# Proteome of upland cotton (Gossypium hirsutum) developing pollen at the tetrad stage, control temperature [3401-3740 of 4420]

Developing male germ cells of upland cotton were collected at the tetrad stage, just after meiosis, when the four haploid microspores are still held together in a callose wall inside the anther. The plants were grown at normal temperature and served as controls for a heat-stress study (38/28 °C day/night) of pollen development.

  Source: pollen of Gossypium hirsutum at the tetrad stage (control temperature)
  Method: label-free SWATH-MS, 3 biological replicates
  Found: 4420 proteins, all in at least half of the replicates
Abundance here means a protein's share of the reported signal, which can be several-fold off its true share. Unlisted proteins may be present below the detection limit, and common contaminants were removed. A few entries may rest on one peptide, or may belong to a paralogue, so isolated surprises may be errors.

| gene or accession | accession | name | abundance (ppm) |
| --- | --- | --- | --- |
| LOC107954949 | A0A1U8P4I3 | Heat shock protein 90-6, mitochondrial | 15 |
| A0A1U8HS58 | A0A1U8HS58 |  | 15 |
| LOC107942418 | A0A1U8N1B8 | Protein trichome birefringence-like 43 isoform X1 | 15 |
| A0A1U8PP22 | A0A1U8PP22 |  | 15 |
| LOC107946948 | A0A1U8ND52 | MICOS complex subunit mic25a-like | 15 |
| LOC107891320 | A0A1U8HZX9 | Calcium-transporting ATPase | 15 |
| LOC107920630 | A0A1U8KU17 | Carboxypeptidase | 15 |
| LOC107903355 | A0A1U8J8B1 | Sulfotransferase | 15 |
| LOC107894243 | A0A1U8IGJ2 | Cleavage and polyadenylation specificity factor subunit 3-I | 15 |
| LOC107910492 | A0A1U8JUB4 | tRNA (guanine(26)-N(2))-dimethyltransferase | 15 |
| LOC107928543 | A0A1U8LP91 | Lipoxygenase | 15 |
| LOC107894723 | A0A1U8IHT8 | Germin-like protein | 15 |
| A0A1U8LZ20 | A0A1U8LZ20 |  | 15 |
| LOC107959805 | A0A1U8PJT5 | procollagen-proline 4-dioxygenase | 15 |
| LOC107891966 | A0A1U8I2D5 | Uncharacterized GPI-anchored protein At3g06035 | 15 |
| LOC107935404 | A0A1U8MD50 | Endoplasmic reticulum transmembrane protein | 15 |
| LOC107950700 | A0A1U8NT14 | DNA-(apurinic or apyrimidinic site) endonuclease | 15 |
| LOC107911917 | A0A1U8K345 | Brefeldin A-inhibited guanine nucleotide-exchange protein 2 | 15 |
| psbC | H9LIB4 | Photosystem II CP43 reaction center protein | 14 |
| LOC107949140 | A0A1U8NJU3 | NADH:quinone reductase | 14 |
| LOC107905259 | A0A1U8JAM5 | P-type Ca(2+) transporter | 14 |
| LOC107959377 | A0A1U8PI87 | Flagellar radial spoke protein 5 isoform X1 | 14 |
| LOC107889515 | A0A1U8HZS4 | Protein QUIRKY-like | 14 |
| LOC107898830 | A0A1U8ITY4 | ABC transporter I family member 20 | 14 |
| A0A1U8JYE6 | A0A1U8JYE6 |  | 14 |
| LOC107922565 | A0A1U8L0G9 | Transcription initiation factor TFIID subunit 15 | 14 |
| LOC107920425 | A0A1U8KXV9 | Nucleolin 1 isoform X10 | 14 |
| LOC107935658 | A0A1U8MAB6 | Sodium/calcium exchanger NCL | 14 |
| LOC107916651 | A0A1U8KKI1 | 60S acidic ribosomal protein P1 | 14 |
| LOC107920932 | A0A1U8KUX0 | glucan endo-1,3-beta-D-glucosidase | 14 |
| LOC107937312 | A0A1U8MFP2 | Serine-aspartate repeat-containing protein F | 14 |
| LOC107916408 | A0A1U8KF60 | 25.3 kDa vesicle transport protein | 14 |
| LOC107918117 | A0A1U8KL17 | DnaJ homolog subfamily B member 13 | 14 |
| LOC107928375 | A0A1U8LKM5 | Ribokinase | 14 |
| LOC107952954 | A0A1U8NXQ0 | Dynamin-related protein 1B isoform X1 | 14 |
| LOC107957888 | A0A1U8PCY3 | Probable pectin methylesterase CGR2 | 14 |
| LOC107896575 | A0A1U8IGN0 | Uncharacterized protein LOC107896575 isoform X1 | 14 |
| LOC107894239 | A0A1U8I9V0 | Thiamine biosynthetic bifunctional enzyme TH1, chloroplastic | 14 |
| LOC107904429 | A0A1U8J7H8 | Annexin | 14 |
| LOC107932162 | A0A1U8LYD4 | Pre-mRNA-processing factor 19 | 14 |
| A0A1U8LPB7 | A0A1U8LPB7 |  | 14 |
| LOC107949722 | A0A1U8NM68 | Desiccation-related protein PCC13-62 | 14 |
| LOC107918431 | A0A1U8KR52 | Receptor-like kinase LIP2 | 14 |
| LOC107951801 | A0A1U8NTX6 | DNA gyrase subunit B | 14 |
| LOC107915772 | A0A1U8KHK5 | Pyruvate kinase | 14 |
| LOC107924061 | A0A1U8L9J7 | Cathepsin B-like protease 3 isoform X2 | 14 |
| LOC107925215 | A0A1U8L9R0 | Heat shock 70 kDa protein 16 isoform X2 | 14 |
| LOC107928911 | A0A1U8LM50 | Vacuolar sorting protein 18 | 14 |
| A0A1U8KQP8 | A0A1U8KQP8 |  | 14 |
| A0A1U8NW86 | A0A1U8NW86 |  | 14 |
| GT12 | A0A218KFA4 | Trihelix transcription factor | 14 |
| LOC107917808 | A0A1U8KJA8 | Aspartic proteinase isoform X1 | 14 |
| LOC107916671 | A0A1U8KGE9 | Germin-like protein | 14 |
| LOC107892125 | A0A1U8I2Z3 | Nuclear pore complex protein GP210 | 14 |
| LOC107905624 | A0A1U8JBW9 | (S)-8-oxocitronellyl enol synthase CYC2 | 14 |
| A0A1U8L7U0 | A0A1U8L7U0 |  | 14 |
| LOC107942119 | A0A1U8MWP2 | Ribosome production factor 2 homolog | 14 |
| LOC107936318 | A0A1U8MCK4 | UPF0664 stress-induced protein C29B12.11c | 14 |
| LOC107958248 | A0A1U8PGW8 | Thiamine thiazole synthase, chloroplastic | 14 |
| LOC107930061 | A0A1U8LV50 | Ubiquitin carboxyl-terminal hydrolase MINDY-1 | 14 |
| A0A1U8NK33 | A0A1U8NK33 |  | 14 |
| LOC107911999 | A0A1U8K3E7 | Synechocystis YCF37-like | 14 |
| LOC107936222 | A0A1U8MC43 | Cytochrome b5 | 14 |
| LOC107950756 | A0A1U8NQD8 | Ras-related protein RABH1b | 14 |
| LOC107954353 | A0A1U8P2E4 | protein disulfide-isomerase | 14 |
| LOC107886462 | A0A1U8HIN7 | REF/SRPP-like protein At1g67360 | 14 |
| LOC107934903 | A0A1U8M7W7 | Cullin-3A | 14 |
| LOC107886854 | A0A1U8HK48 | Protein arginine methyltransferase NDUFAF7 | 14 |
| LOC107917792 | A0A1U8KJH0 | Polyubiquitin | 14 |
| A0A1U8Q057 | A0A1U8Q057 |  | 14 |
| LOC107951232 | A0A1U8NRR5 | DExH-box ATP-dependent RNA helicase DExH14 isoform X1 | 14 |
| LOC107942781 | A0A1U8MYW5 | 12S seed storage protein CRD isoform X2 | 14 |
| A0A1U8P5Y6 | A0A1U8P5Y6 |  | 14 |
| A0A1U8HNK4 | A0A1U8HNK4 |  | 14 |
| LOC107945246 | A0A1U8N6C5 | Beta-catenin-like protein 1 | 14 |
| LOC107895718 | A0A1U8IE18 | Polyadenylate-binding protein 6 isoform X2 | 14 |
| LOC107924119 | S4U1Y3 | DJ-1 protein homolog E-like | 14 |
| LOC107892335 | A0A1U8I3T0 | DUF7906 domain-containing protein | 14 |
| LOC107905916 | A0A1U8JD26 | Aminomethyltransferase | 14 |
| psaC | H9LGZ5 | Photosystem I iron-sulfur center | 13 |
| LOC107929798 | A0A1U8LQC6 | Peptidyl-prolyl cis-trans isomerase CYP37, chloroplastic | 13 |
| A0A1U8N4Q7 | A0A1U8N4Q7 |  | 13 |
| rps3 | H9LH19 | Small ribosomal subunit protein uS3c | 13 |
| LOC107905529 | A0A1U8JH92 | Protein FREE1 | 13 |
| LOC107927943 | A0A1U8LJ74 | RNA-binding protein 39 | 13 |
| LOC107912592 | A0A1U8K1C8 | acetyl-CoA C-acyltransferase | 13 |
| LOC107905500 | A0A1U8JG01 | Uncharacterized protein isoform X2 | 13 |
| LOC107926717 | A0A1U8LEV5 | malate dehydrogenase | 13 |
| LOC107892133 | A0A1U8I309 | glucuronokinase | 13 |
| vacInv2 | D5FW81 | beta-fructofuranosidase | 13 |
| LOC107920816 | A0A1U8J381 | Inorganic pyrophosphatase TTM2 | 13 |
| COMT2 | E4W5X9 | Caffeic acid 3-O-methyltransferase | 13 |
| LOC107927595 | A0A1U8LLX4 | LOW QUALITY PROTEIN: SUN domain-containing protein 2 | 13 |
| LOC107961923 | A0A1U8PQX8 | Protein ILITYHIA | 13 |
| LOC107930453 | A0A1U8LST2 | 60S acidic ribosomal protein P1 | 13 |
| LOC107945099 | A0A1U8N977 | SEC1 family transport protein SLY1 | 13 |
| LOC107936127 | A0A1U8MFD6 | Uncharacterized protein | 13 |
| A0A1U8PN64 | A0A1U8PN64 |  | 13 |
| LOC107943927 | A0A1U8N2F8 | Cytochrome c oxidase subunit 6b-1 | 13 |
| A0A1U8MF14 | A0A1U8MF14 |  | 13 |
| LOC107922844 | A0A1U8L1H5 | Probable methyltransferase PMT27 isoform X1 | 13 |
| LOC107904614 | A0A1U8JCX3 | tripeptidyl-peptidase II | 13 |
| LOC107925693 | A0A1U8LFG2 | PH domain-containing protein DDB_G0275795 isoform X1 | 13 |
| LOC107959227 | A0A1U8PK85 | J domain-containing protein spf31 | 13 |
| LOC107900724 | A0A1U8IV17 | Clustered mitochondria protein homolog | 13 |
| LOC107911225 | A0A1U8JWG6 | Aspartic proteinase nepenthesin-1 | 13 |
| LOC107940634 | A0A1U8MVJ9 | Endoplasmin homolog | 13 |
| LOC107960482 | A0A1U8PMA4 | Glycine, alanine and asparagine-rich protein-like | 13 |
| LOC107927987 | A0A1U8LJC7 | Probable carboxylesterase 12 | 13 |
| LOC107891680 | A0A1U8I1B0 | Beta-glucosidase BoGH3B | 13 |
| LOC107948185 | A0A1U8NGG9 | Rhodanese-like domain-containing protein 4, chloroplastic | 13 |
| LOC107916207 | A0A1U8KEA5 | ATP citrate synthase | 13 |
| LOC107928528 | A0A1U8LKY6 | Protein FAM136A | 13 |
| A0A1U8N805 | A0A1U8N805 |  | 13 |
| LOC107899588 | A0A1U8IRV4 | Protein TIC 56, chloroplastic | 13 |
| A0A1U8L9J4 | A0A1U8L9J4 |  | 13 |
| LOC107898886 | A0A1U8IP94 | Alpha-galactosidase | 13 |
| LOC107942832 | A0A1U8N2M5 | ATP-dependent (S)-NAD(P)H-hydrate dehydratase | 13 |
| LOC107913935 | A0A1U8KAV5 | Coatomer subunit beta' | 13 |
| LOC107914398 | A0A1U8K8G2 | Uncharacterized protein At5g64816-like | 13 |
| LOC107961166 | A0A1U8PNW5 | Flavonol 7-O-rhamnosyltransferase | 13 |
| LOC107916305 | A0A1U8KEZ6 | Peroxidase | 13 |
| LOC107938344 | A0A1U8MJH8 | TIP41-like protein | 13 |
| A0A1U8NVE7 | A0A1U8NVE7 |  | 13 |
| LOC107963854 | A0A1U8PZZ2 | Gamma-interferon-responsive lysosomal thiol protein | 13 |
| LOC107940531 | D2D318 | Malate dehydrogenase | 13 |
| LOC107920051 | A0A1U8KVI7 | Biotin carboxyl carrier protein of acetyl-CoA carboxylase | 13 |
| LOC107923683 | A0A1U8L3Z3 | Exopolygalacturonase | 13 |
| LOC107923704 | A0A1U8L406 | Mitochondrial phosphate carrier protein 3, mitochondrial | 13 |
| LOC107898449 | A0A1U8IMP1 | Thaumatin-like protein 1b | 13 |
| LOC107949064 | A0A1U8NMU8 | Protein transport protein Sec61 subunit beta | 13 |
| LOC107912354 | A0A1U8K547 | Afadin- and alpha-actinin-binding protein isoform X2 | 13 |
| LOC107926848 | A0A1U8LJB9 | Calcium-dependent phosphotriesterase superfamily protein | 13 |
| LOC107918029 | A0A1U8KKF9 | Protein ESSENTIAL FOR POTEXVIRUS ACCUMULATION 1 isoform X1 | 13 |
| LOC107924276 | A0A1U8L693 | aminobutyraldehyde dehydrogenase | 13 |
| LOC107901318 | A0A1U8J3G8 | Topless-related protein 4 isoform X2 | 13 |
| LOC107905081 | A0A1U8JA09 | Uncharacterized protein isoform X2 | 13 |
| LOC107927580 | A0A1U8LHS9 | glutamate--tRNA ligase | 13 |
| CFL1 | Q9XEG1 | 1,3-beta-glucan synthase | 13 |
| LOC107941442 | A0A1U8MUJ9 | Chaperone protein ClpB1 | 13 |
| LOC107904275 | A0A1U8JBM5 | Ribosomal RNA-processing protein 42 | 13 |
| TMT | Q1PBH5 | Gamma-tocopherol methyltransferase | 13 |
| LOC107937951 | A0A1U8MI31 | Exosome complex exonuclease RRP46 homolog | 13 |
| LOC107914409 | A0A1U8KDS2 | Iron-sulfur assembly protein IscA, chloroplastic | 13 |
| GhPIP2;4 | D8FSK3 | Aquaporin PIP24 | 13 |
| LOC107928401 | A0A1U8LNS3 | Elongation factor 1-gamma | 13 |
| LOC107955298 | A0A1U8P8F7 | Epidermal growth factor receptor substrate 15-like 1 | 13 |
| LOC107953437 | A0A1U8P1L8 | Plastidic glucose transporter 4 isoform X1 | 13 |
| A0A1U8PWG2 | A0A1U8PWG2 |  | 13 |
| LOC107920656 | A0A1U8KTZ9 | Branched-chain-amino-acid aminotransferase-like protein 1 | 13 |
| LOC107886328 | A0A1U8HHY7 | Probable methyltransferase At1g27930 | 13 |
| LOC107886614 | A0A1U8HQ73 | spermidine synthase | 13 |
| LOC107948762 | A0A1U8NLI3 | non-specific serine/threonine protein kinase | 13 |
| LOC107888744 | B1PBV9 | Tubulin beta chain | 13 |
| LOC107962101 | A0A1U8PU73 | Glycerol-3-phosphate dehydrogenase [NAD(+)] | 12 |
| LOC107922158 | A0A1U8KYL5 | GAGA-binding transcriptional activator | 12 |
| A0A1U8NUH8 | A0A1U8NUH8 |  | 12 |
| LOC107958724 | A0A1U8PFR5 | Cell wall hydroxyproline-rich glycoprotein | 12 |
| LOC107953094 | A0A1U8NY47 | Uncharacterized protein | 12 |
| LOC107903422 | A0A1U8J3R4 | DNA topoisomerase I | 12 |
| LOC107948269 | A0A1U8M7R0 | Ran-binding protein 1 homolog a | 12 |
| LOC107945864 | A0A1U8N949 | Protein TSS isoform X2 | 12 |
| LOC107909000 | A0A1U8JU85 | Armadillo-like repeats domain-containing protein | 12 |
| LOC107950468 | A0A1U8NS78 | non-specific serine/threonine protein kinase | 12 |
| LOC107934852 | A0A1U8MBD0 | Protein transport protein SEC23 | 12 |
| LOC107934027 | A0A1U8M510 | Villin-2 | 12 |
| LOC107923333 | A0A1U8L307 | Cytochrome P450 704C1 | 12 |
| LOC107939164 | A0A1U8MQY9 | Transmembrane 9 superfamily member | 12 |
| LOC107954999 | A0A1U8P7G6 | Glucose-1-phosphate adenylyltransferase | 12 |
| LOC107886278 | A0A1U8HQT1 | Ubiquitin-conjugating enzyme E2 variant 1A | 12 |
| A0A1U8JR79 | A0A1U8JR79 |  | 12 |
| LOC107957790 | A0A1U8PCF4 | Uncharacterized protein isoform X1 | 12 |
| LOC107935997 | A0A1U8MBA9 | V-type proton ATPase subunit E-like | 12 |
| LOC107919979 | A0A1U8KR66 | Fructose-bisphosphate aldolase | 12 |
| LOC107953798 | A0A1U8P0F6 | NADP-dependent glyceraldehyde-3-phosphate dehydrogenase | 12 |
| LOC107926686 | A0A1U8LER0 | Quinolinate synthase, chloroplastic | 12 |
| LOC107957225 | A0A1U8PAE3 | Protein YIF1B | 12 |
| LOC107953543 | A0A1U8P2D8 | Uncharacterized protein isoform X1 | 12 |
| LOC107928387 | A0A1U8LKG3 | Olee1-like protein | 12 |
| LOC107913096 | A0A1U8K3C6 | Vicilin-like seed storage protein At2g18540 | 12 |
| LOC107923711 | A0A1U8L409 | LIM domain-containing protein PLIM2b | 12 |
| LOC107925511 | A0A1U8LEX8 | Complex III subunit 9 | 12 |
| LOC107949231 | A0A1U8NKD8 | RING-type E3 ubiquitin transferase | 12 |
| A0A1U8N4W6 | A0A1U8N4W6 |  | 12 |
| LOC107959857 | A0A1U8PMQ9 | 50S ribosomal protein L12, chloroplastic | 12 |
| A0A1U8KLK7 | A0A1U8KLK7 |  | 12 |
| LOC107952658 | A0A1U8NZ47 | UDP-arabinopyranose mutase | 12 |
| LOC107899733 | A0A1U8IXA6 | Uncharacterized protein | 12 |
| LOC107938391 | A0A1U8MN41 | Transcription initiation factor TFIID subunit 7 isoform X2 | 12 |
| LOC107909565 | A0A1U8JQU8 | Caffeoylshikimate esterase | 12 |
| LOC107928653 | A0A1U8LLC0 | Glycine cleavage system H protein | 12 |
| LOC107914279 | A0A1U8KCE3 | D-2-hydroxyglutarate dehydrogenase | 12 |
| LOC107924745 | A0A1U8L887 | ATP-dependent Clp protease proteolytic subunit | 12 |
| LOC107950819 | A0A1U8NT68 | Short-chain dehydrogenase/reductase | 12 |
| Q6VAF4 | Q6VAF4 | Tubulin beta-9 chain | 12 |
| LOC107924275 | A0A1U8LAE8 | Thylakoid lumenal 17.9 kDa protein, chloroplastic isoform X2 | 12 |
| LOC107957518 | A0A1U8PE35 | Calcineurin subunit B isoform X2 | 12 |
| LOC107945380 | A0A1U8NAA4 | Villin-2 | 12 |
| LOC107890156 | A0A1U8HVU6 | Adenylyl-sulfate kinase | 12 |
| KCS7 | A0A0P0GEK5 | 3-ketoacyl-CoA synthase | 12 |
| Mn-SOD | O81233 | Superoxide dismutase | 12 |
| LOC107924521 | A0A1U8L7B5 | Glutaminyl-peptide cyclotransferase isoform X1 | 12 |
| LOC107928365 | A0A1U8LKE8 | Bifunctional aspartokinase/homoserine dehydrogenase 2, chloroplastic | 12 |
| LOC107945119 | A0A1U8N671 | L-galactose dehydrogenase | 12 |
| LOC107898802 | A0A1U8ITU5 | S-adenosylmethionine synthase | 12 |
| LOC107938919 | A0A1U8MPY7 | Glycosyltransferase | 12 |
| LOC107890215 | A0A1U8HW09 | Actin-depolymerizing factor 7 | 12 |
| LOC107952038 | A0A1U8NXH0 | Aspartic proteinase Asp1 | 12 |
| A0A1U8NQY1 | A0A1U8NQY1 |  | 12 |
| LOC107899409 | A0A1U8IW32 | Syntaxin-121 | 12 |
| LOC107891924 | A0A1U8I279 | HECT-type E3 ubiquitin transferase | 12 |
| LOC107960480 | A0A1U8PMB2 | Glycine-rich cell wall structural protein | 12 |
| LOC107906321 | A0A1U8JKE4 | alpha-glucosidase | 12 |
| LOC107918132 | A0A1U8KL32 | Endoplasmin homolog | 12 |
| LOC107924529 | A0A1U8L7E1 | Protein KINESIN LIGHT CHAIN-RELATED 1 | 12 |
| LOC107938380 | A0A1U8MN16 | Serine/threonine-protein phosphatase | 12 |
| LOC107939201 | A0A1U8MMB8 | Sodium/calcium exchanger NCL | 12 |
| LOC107886195 | A0A1U8HQH7 | Ras-related protein RABE1c | 12 |
| LOC107940452 | A0A1U8MRD1 | Flavonol synthase/flavanone 3-hydroxylase | 12 |
| A0A1U8N9X9 | A0A1U8N9X9 |  | 12 |
| A0A1U8K0R4 | A0A1U8K0R4 |  | 12 |
| LOC107913173 | A0A1U8K3S2 | Monocopper oxidase-like protein SKS1 | 12 |
| psbD | H9LF26 | Photosystem II D2 protein | 12 |
| LOC107910305 | A0A1U8JXX4 | Uncharacterized protein isoform X1 | 12 |
| LOC107897011 | A0A1U8IN58 | 5'-nucleotidase SurE-like | 12 |
| LOC107946892 | A0A1U8NFY0 | LOW QUALITY PROTEIN: probable beta-1,4-xylosyltransferase IRX10L | 12 |
| LOC107924346 | A0A1U8L6K4 | Cytochrome b561 and DOMON domain-containing protein | 12 |
| LOC107938131 | A0A1U8MIL8 | Endoplasmin homolog | 12 |
| LOC107901718 | A0A1U8J525 | Trafficking protein particle complex subunit 13 isoform X1 | 12 |
| LOC107954766 | A0A1U8P3X6 | Aspartic proteinase NANA, chloroplast | 12 |
| LOC107944997 | A0A1U8N5B2 | Uncharacterized protein | 12 |
| LOC107953757 | A0A1U8P0A6 | LOW QUALITY PROTEIN: trafficking protein particle complex II-specific subunit 120 homolog | 12 |
| LOC107913425 | A0A1U8KA19 | Ubiquitin-like modifier-activating enzyme 5 | 12 |
| LOC107920416 | A0A1U8KXT7 | Isocitrate dehydrogenase [NADP] | 12 |
| LOC107918370 | A0A1U8KLN4 | Protein disulfide-isomerase 5-3 | 12 |
| LOC107931157 | A0A1U8LV28 | Probable calcium-binding protein CML21 | 12 |
| LOC107914049 | A0A1U8KBB5 | Ran-binding protein M homolog | 12 |
| LOC107935023 | A0A1U8MBV9 | Protein TIC 21, chloroplastic | 12 |
| LOC107952591 | A0A1U8NZ76 | Transmembrane protein | 12 |
| LOC107924205 | A0A1U8L5Z9 | Serine/arginine-rich splicing factor 11 | 12 |
| LOC107957249 | A0A1U8PAI2 | Remorin | 11 |
| LOC107957255 | A0A1U8PAP1 | Digalactosyldiacylglycerol synthase 2, chloroplastic | 11 |
| LOC107904465 | A0A1U8JCC9 | Long-chain-fatty-acid--CoA ligase | 11 |
| LOC107945295 | A0A1U8NAC2 | Bifunctional purine biosynthesis protein PurH | 11 |
| LOC107949017 | A0A1U8NME7 | Uncharacterized protein | 11 |
| A0A1U8HN51 | A0A1U8HN51 |  | 11 |
| LOC107934646 | A0A1U8MAH6 | protein-serine/threonine phosphatase | 11 |
| A0A1U8ISY3 | A0A1U8ISY3 |  | 11 |
| LOC107908472 | A0A1U8JS80 | 60S ribosomal protein L13a-4 | 11 |
| LOC107949134 | A0A1U8NJT8 | Copper-transporting ATPase PAA1, chloroplastic | 11 |
| LOC107929250 | A0A1U8LSC2 | Cytochrome P450 87A3 | 11 |
| LOC107916686 | A0A1U8KLC0 | Plastidic glucose transporter 4-like isoform X1 | 11 |
| LOC107892077 | A0A1U8I9U3 | Uncharacterized protein isoform X10 | 11 |
| LOC107954708 | A0A1U8P415 | Lipase | 11 |
| LOC107915282 | A0A1U8KG57 | Nudix hydrolase 16, mitochondrial isoform X2 | 11 |
| LOC107914825 | A0A1U8KA51 | Glutaredoxin-dependent peroxiredoxin | 11 |
| A0A1U8JT42 | A0A1U8JT42 |  | 11 |
| LOC107924906 | A0A1U8L8P0 | NAD(P)H dehydrogenase (quinone) | 11 |
| LOC107899658 | A0A1U8IYA4 | Syntaxin-71 | 11 |
| LOC107933531 | A0A1U8M380 | Rhodanese-like domain-containing protein 4, chloroplastic | 11 |
| LOC107959928 | A0A1U8PK63 | Chaperone protein dnaJ 15 | 11 |
| LOC107950517 | A0A1U8NPW3 | Thylakoid lumenal 19 kDa protein, chloroplastic | 11 |
| LOC107929560 | A0A1U8LTG1 | Phosphatidylserine decarboxylase proenzyme 2 | 11 |
| LOC107919774 | A0A1U8KQ89 | Late embryogenesis abundant protein, group 3 | 11 |
| LOC107900564 | A0A1U8IUE1 | LOW QUALITY PROTEIN: very-long-chain aldehyde decarbonylase CER1 | 11 |
| LOC107942918 | A0A1U8MZA5 | 26S proteasome non-ATPase regulatory subunit 1 homolog | 11 |
| RHM2 | D2WK31 | UDP-glucose 4,6-dehydratase | 11 |
| LOC107951248 | A0A1U8NS93 | LYR motif-containing protein 4 | 11 |
| LOC107961528 | A0A1U8PS79 | Ras-related protein RABA1f | 11 |
| A0A1U8NSA9 | A0A1U8NSA9 |  | 11 |
| A0A1U8KL64 | A0A1U8KL64 |  | 11 |
| LOC107898632 | A0A1U8IUN3 | Proteasome subunit beta | 11 |
| LOC107905873 | A0A1U8JCU6 | DNA replication licensing factor MCM3 | 11 |
| LOC107951881 | A0A1U8NX34 | GPCR-type G protein 1 | 11 |
| LOC107911638 | S5G971 | Annexin | 11 |
| LOC107886441 | A0A1U8HII4 | Chloroplast stem-loop binding protein of 41 kDa b, chloroplastic | 11 |
| LOC107929525 | A0A1U8LTB3 | cAMP-regulated phosphoprotein 19-related protein | 11 |
| LOC107922504 | A0A1U8L097 | 5-formyltetrahydrofolate cyclo-ligase-like protein COG0212 | 11 |
| LOC107949011 | A0A1U8NK16 | 50S ribosomal protein L15 | 11 |
| LOC107900679 | A0A1U8IUU2 | Methyltransferase | 11 |
| psbE | H9LIA2 | Cytochrome b559 subunit alpha | 11 |
| LOC107945773 | A0A1U8NC20 | Hexosyltransferase | 11 |
| LOC107920885 | A0A1U8KUN4 | cAMP-regulated phosphoprotein 19-related protein | 11 |
| LOC107948230 | A0A1U8NJZ4 | Serine/threonine-protein phosphatase | 11 |
| LOC107929017 | A0A1U8LMK6 | Splicing factor 3B subunit 1-like | 11 |
| LOC107907472 | A0A1U8JPX9 | LOW QUALITY PROTEIN: ADP-ribosylation factor 1 | 11 |
| LOC107953790 | A0A1U8P3B5 | Nucleoid-associated protein At4g30620, chloroplastic | 11 |
| LOC107913236 | A0A1U8K8F4 | Nicotinate phosphoribosyltransferase | 11 |
| LOC107958823 | A0A1U8PIS8 | Suppressor of mec-8 and unc-52 protein homolog 2 | 11 |
| LOC107937000 | A0A1U8MEP5 | Squalene synthase | 11 |
| LOC107947204 | A0A1U8NE33 | Molybdate-anion transporter | 11 |
| LOC107903898 | A0A1U8J5G2 | Protein RETICULATA-RELATED 3, chloroplastic | 11 |
| LOC107942363 | A0A1U8N102 | Glycosyltransferase | 11 |
| LOC107954864 | A0A1U8P4K5 | Cytochrome P450 97B2, chloroplastic | 11 |
| LOC107919071 | A0A1U8KNP5 | fumarate hydratase | 11 |
| LOC107954596 | A0A1U8P399 | Elongation factor G, mitochondrial | 11 |
| LOC107952069 | A0A1U8NVC3 | COP1-interactive protein 1 | 11 |
| LOC107911820 | A0A1U8K3S4 | chorismate mutase | 10 |
| LOC107901788 | A0A1U8J5H0 | Plectin isoform X6 | 10 |
| LOC107936093 | A0A1U8MF97 | Cell wall / vacuolar inhibitor of fructosidase 1 | 10 |
| LOC107920044 | A0A1U8KRG6 | Uncharacterized hydrolase YugF | 10 |
| LOC107941978 | A0A1U8MZU3 | General transcription and DNA repair factor IIH subunit TFB1-1 | 10 |
| LOC107949529 | A0A1U8NNQ2 | Adenine nucleotide transporter BT1, chloroplastic/mitochondrial | 10 |
| LOC107895284 | A0A1U8II60 | Uridine 5'-monophosphate synthase | 10 |
| LOC107941931 | A0A1U8MZP0 | Beta-glucosidase BoGH3B isoform X1 | 10 |
| LOC107942653 | A0A1U8MYH1 | Exocyst complex component SEC10b isoform X1 | 10 |
| LOC107898351 | A0A1U8ITV9 | CBM20 domain-containing protein | 10 |
| LOC107894008 | A0A1U8IFP5 | Damage-control phosphatase At2g17340 isoform X3 | 10 |
| A0A1U8ILQ0 | A0A1U8ILQ0 |  | 10 |
| LOC107936631 | A0A1U8MDI5 | fructokinase | 10 |
| LOC107950372 | A0A1U8NPD0 | 4-alpha-glucanotransferase | 10 |
| LOC107922459 | A0A1U8L4J0 | Glyceraldehyde-3-phosphate dehydrogenase | 10 |
| LOC107950606 | A0A1U8NSN0 | Transmembrane protein | 10 |
| LOC107906781 | A0A1U8JGG3 | Coatomer subunit beta | 10 |
| LOC107946921 | A0A1U8NGI3 | pyruvate decarboxylase | 10 |
| LOC107895001 | A0A1U8IIE5 | Translation initiation factor eIF2B subunit epsilon | 10 |
| LOC107924587 | A0A1U8L7L0 | Uncharacterized protein isoform X1 | 10 |
| LOC107917577 | A0A1U8KNV2 | Calcium uptake protein, mitochondrial | 10 |
| LOC107934324 | A0A1U8M5W7 | mitochondrial processing peptidase | 10 |
| LOC107898364 | A0A1U8ISG5 | Protein RALF-like 22 | 10 |
| LOC107945034 | A0A1U8N984 | Universal stress protein PHOS32 | 10 |
| LOC107918501 | A0A1U8KS76 | PsbP domain-containing protein 6, chloroplastic | 10 |
| LOC107930744 | A0A1U8LX18 | Protein TONNEAU 1b | 10 |
| LOC107957498 | A0A1U8PDZ4 | Patellin-3 | 10 |
| LOC107901226 | A0A1U8J358 | Phosphatidylinositol/phosphatidylcholine transfer protein SFH12 isoform X2 | 10 |
| LOC107904771 | A0A1U8J8S9 | Transmembrane protein | 10 |
| LOC107939107 | A0A1U8MQQ9 | NADH kinase | 10 |
| LOC107957634 | A0A1U8PBV1 | Cytochrome c | 10 |
| LOC107908676 | A0A1U8JT02 | 5'-methylthioadenosine/S-adenosylhomocysteine nucleosidase | 10 |
| LOC107960079 | A0A1U8PKR2 | Transmembrane emp24 domain-containing protein p24delta9 | 10 |
| LOC107932901 | A0A1U8M145 | Uncharacterized protein | 10 |
| LOC107933243 | A0A1U8M270 | Ribosomal protein L19 | 10 |
| LOC107919827 | A0A1U8KUM0 | Clathrin heavy chain | 10 |
| LOC107906784 | A0A1U8JL21 | Golgin subfamily A member 4 isoform X2 | 10 |
| LOC107888354 | A0A1U8HPF6 | Pyrrolidone-carboxylate peptidase | 10 |
| LOC107917168 | A0A1U8KMU2 | Glycine-rich protein 23-like | 10 |
| A0A1U8PD27 | A0A1U8PD27 |  | 10 |
| LOC107937214 | A0A1U8MIZ1 | Serine/threonine-protein phosphatase | 10 |
| LOC107888631 | A0A1U8HWG2 | Aldose 1-epimerase | 10 |
| LOC107912942 | A0A1U8K2Q5 | Delta(3,5)-Delta(2,4)-dienoyl-CoA isomerase, peroxisomal | 10 |